**Chlorocebus sabaeus EMC3, ER membrane protein complex subunit 3 [A0A0D9RD76]**

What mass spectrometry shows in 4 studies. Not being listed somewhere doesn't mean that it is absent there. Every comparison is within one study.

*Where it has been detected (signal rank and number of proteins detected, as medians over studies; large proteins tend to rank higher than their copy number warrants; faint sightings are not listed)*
* COS-7 cells; rank 2200 of 7900 (1 study)
* Vero E6 cells (Chlorocebus sabaeus with Severe acute respiratory syndrome coronavirus 2); rank 2800 of 4400 (3 studies, 2600 to 3300)
* Vero E6 cells; rank 3400 of 6100 (1 study)